APZ42_029557 (Putative Collagen alpha-1(XXV) chain), Daphnia magna

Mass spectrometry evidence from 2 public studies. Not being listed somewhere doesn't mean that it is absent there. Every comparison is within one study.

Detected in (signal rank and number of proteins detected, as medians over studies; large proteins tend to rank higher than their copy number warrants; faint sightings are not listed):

* gut; #320 of 5000 (1 study)
* whole body; #450 of 4400 (1 study)
* whole organism; #1300 of 2300 (1 study)